DRT101 (Phosphoacetylglucosamine mutase) in Arabidopsis thaliana

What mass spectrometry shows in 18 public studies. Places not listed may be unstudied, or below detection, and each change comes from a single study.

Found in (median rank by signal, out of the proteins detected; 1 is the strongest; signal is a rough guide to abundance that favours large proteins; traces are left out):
* root [#1300 of 6600 (5 studies, 1000 to 2900)]
* seed [#2100 of 7800 (1 study)]
* shoot [#1900 of 5300 (2 studies, 1200 to 2600)]
* leaf [#1600 of 3700 (1 study)]
* leaf epidermis [#1700 of 3700 (1 study)]
* cell suspension culture [#3000 of 4800 (1 study)]
* seedling [#3400 of 6000 (6 studies, 2900 to 4300)]
* whole plant [#4800 of 8500 (2 studies, 2900 to 6800)]

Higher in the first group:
* seeds of Arabidopsis thaliana accession Cvi-0 vs seeds of Arabidopsis thaliana accession Col-0 | Cvi-0 vs Col-0, imbibed seeds, polysomal fraction | 1.7x (n=3)
* Arabidopsis thaliana Col-0 plants | nitrogen starvation vs control with nitrogen | 1.5x (n=4)

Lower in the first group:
* whole seedlings of Arabidopsis thaliana Col-0 grown 3 days in the dark | 96 h white light vs 0 h (etiolated) | 1.9x (n=3)
* Arabidopsis thaliana plants | carbon starvation vs control with carbon, in atg7 knockout | 1.7x (n=4)